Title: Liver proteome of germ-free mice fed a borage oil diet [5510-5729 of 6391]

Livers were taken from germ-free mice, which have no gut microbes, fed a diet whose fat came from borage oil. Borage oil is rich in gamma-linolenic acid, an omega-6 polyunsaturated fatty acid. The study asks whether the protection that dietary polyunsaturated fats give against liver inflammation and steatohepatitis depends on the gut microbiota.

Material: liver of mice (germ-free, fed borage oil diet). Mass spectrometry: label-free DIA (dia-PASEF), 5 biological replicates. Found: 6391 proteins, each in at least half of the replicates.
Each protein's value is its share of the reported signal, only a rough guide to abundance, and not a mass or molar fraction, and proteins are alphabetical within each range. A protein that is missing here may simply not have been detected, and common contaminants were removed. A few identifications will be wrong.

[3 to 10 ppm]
Gene	Accession
Abca1	P41233
Abi2	P62484
Acsl3	Q9CZW4
Adat1	Q9JHI2
Adat3	Q6PAT0
Aff4	Q9ESC8
Aktip	Q64362
Amotl2	Q8K371
Ank1	Q02357
Aoc3	O70423
Ap5z1	Q3U829
Apod	P51910
Arhgap45	Q3TBD2
Arhgef5	E9Q7D5
Arl6ip4	Q9JM93
Armc10	Q9D0L7
Ascc1	Q9D8Z1
Atg14	Q8CDJ3
Bad	Q61337
Bcat2	O35855
Bod1	Q5SQY2
Brd2	Q7JJ13
Casc3	Q8K3W3
Cbl	P22682
Ccdc127	Q3TC33
Cdc42bpa	Q3UU96
Cgrrf1	Q8BMJ7
Cnnm3	Q32NY4
Cnst	Q8CBC4
Colec11	Q3SXB8
Ctr9	Q62018
Cyp4b1	Q64462
Dab2ip	Q3UHC7
Daglb	Q91WC9
Dapk1	Q80YE7
Dars2	Q8BIP0
Daxx	O35613
Ddo	Q922Z0
Dgkq	Q6P5E8
Dhx40	Q6PE54
Dnajb9	Q9QYI6
Dock2	Q8C3J5
Dop1b	Q3UHQ6
Dvl2	Q60838
Dyrk1a	Q61214
Edem3	Q2HXL6
Eef2k	O08796
Efemp1	Q8BPB5
Efnb1	P52795
Elp5	Q99L85
Enpp2	Q9R1E6
Entpd1	P55772
Epb41l3	Q9WV92
Eps8	Q08509
Ercc4	Q9QZD4
Etfbkmt	Q80ZM3
Fads1	Q920L1
Fbxo30	Q8BJL1
Fhip1b	Q3U2I3
Fhod1	Q6P9Q4
Filip1l	Q6P6L0
Foxo1	Q9R1E0
Fpgt	G5E8F4
Gga3	Q8BMI3
Gid4	Q9CPY6
Glipr2	Q9CYL5
Gng11	P61953
Gp1ba	O35930
Gpat3	Q8C0N2
Grk6	O70293
Gtf2h2	Q9JIB4
Gtf3c5	Q8R2T8
Gtpbp3	Q923K4
Hmga2	P52927
Il18	P70380
Il4i1	O09046
Inpp4a	Q9EPW0
Ints15	Q8BGA7
Ip6k1	Q6PD10
Itpk1	Q8BYN3
Kansl1	Q80TG1
Kdm5a	Q3UXZ9
Kifc3	O35231
Klhdc10	Q6PAR0
Klhdc2	Q4G5Y1
Lad1	P57016
Lamtor5	Q9D1L9
Lmcd1	Q8VEE1
Lnpk	Q7TQ95
Lrrc58	Q3UGP9
Lrrc8d	Q8BGR2
Lsm14b	Q8CGC4
Map3k2	Q61083
Marchf6	Q6ZQ89
Mblac2	Q8BL86
Mcl1	P97287
Mcm4	P49717
Mcm7	Q61881
Mgme1	Q9CXC3
Mmrn1	B2RPV6
Mmrn2	A6H6E2
Mrpl35	Q9CQL6
Mrtfa	Q8K4J6
Mterf4	Q8BVN4
Mtmr9	Q9Z2D0
Mustn1	Q99JI1
Myadm	O35682
Mycbp2	Q7TPH6
Myo5b	P21271
Ncoa2	Q61026
Ncor1	Q60974
Ndc1	Q8VCB1
Ndor1	A2AI05
Nedd4l	Q8CFI0
Nek6	Q9ES70
Nelfe	P19426
Nlrp6	Q91WS2
Noc2l	Q9WV70
Nol11	Q8BJW5
Nol3	Q9D1X0
Notch2	O35516
Nr2f6	P43136
Nthl1	O35980
Nup188	Q6ZQH8
Oard1	Q8R5F3
Oas1a	P11928
Ogfod1	Q3U0K8
Ogfod3	Q9D136
Oma1	Q9D8H7
Osbpl3	Q9DBS9
P3h1	Q3V1T4
Parp2	O88554
Pde4c	Q3UEI1
Pdlim7	Q3TJD7
Peak1	Q69Z38
Pelp1	Q9DBD5
Phf6	Q9D4J7
Pitpnc1	Q8K4R4
Plxnc1	Q9QZC2
Podxl	Q9R0M4
Poglut2	Q9JHP7
Pold2	O35654
Polr2g	P62488
Prkcd	P28867
Prmt7	Q922X9
Prr16	A3KMN5
Q3TQI7	Q3TQI7
Rab33b	O35963
Ralbp1	Q62172
Rasa3	Q60790
Rasip1	Q3U0S6
Rb1cc1	Q9ESK9
Rbfa	Q6P3B9
Rcsd1	Q3UZA1
Rgs10	Q9CQE5
Rhoc	Q62159
Rin3	P59729
Rnf123	Q5XPI3
Rpap1	Q80TE0
Rps6kc1	Q8BLK9
Rrp1	P56183
Rtn3	Q9ES97
Sash1	P59808
Selenos	Q9BCZ4
Sema4b	Q62179
Serpina11	Q8CIE0
Setd1a	E9PYH6
Setd2	E9Q5F9
Sgf29	Q9DA08
Sh3kbp1	Q8R550
Sidt2	Q8CIF6
Skap2	Q3UND0
Slc25a24	Q8BMD8
Slc25a32	Q8BMG8
Slc27a1	Q60714
Smarca4	Q3TKT4
Smarcd2	Q99JR8
Smpd4	Q6ZPR5
Snip1	Q8BIZ6
Sntg2	Q925E0
Snupn	Q80W37
Spag7	Q7TNE3
Spsb2	O88838
Srek1	Q8BZX4
Ss18	Q62280
St3gal1	P54751
Stxbp5	Q8K400
Supt6h	Q62383
Tab1	Q8CF89
Taf8	Q9EQH4
Tap1	P21958
Tgfb1	P04202
Thoc1	Q8R3N6
Tlk2	O55047
Tmprss6	Q9DBI0
Trappc12	Q8K2L8
Tsc22d4	Q9EQN3
Tssc4	Q9JHE7
Tstd2	Q3U269
Ttc33	Q9D6K7
Txnrd3	Q99MD6
Tyw5	A2RSX7
Ube2q1	Q7TSS2
Ubr7	Q8BU04
Unc93b1	Q8VCW4
Uqcc5	Q8C1Q6
Ushbp1	Q8R370
Usp34	Q6ZQ93
Utp15	Q8C7V3
Uvrag	Q8K245
Vcpkmt	Q8C436
Vps13a	Q5H8C4
Whr1	Q9JHN8
Wiz	O88286
Wwc2	Q6NXJ0
Ythdc1	E9Q5K9
Zfand3	Q497H0
Zfp36l2	P23949
Zg16	Q8K0C5
Znhit2	Q9QY66